# Uncharacterized protein (Tc00.1047053511277.250) in Trypanosoma cruzi

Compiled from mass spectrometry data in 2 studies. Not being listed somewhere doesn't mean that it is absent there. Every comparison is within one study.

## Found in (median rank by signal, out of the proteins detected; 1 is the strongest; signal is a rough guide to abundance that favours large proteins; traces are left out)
amastigotes [#370 of 4700 (1 study)]
epimastigotes [#570 of 7500 (1 study)]
trypomastigotes [#410 of 3400 (1 study)]
cultured cells [#1300 of 1900 (1 study)]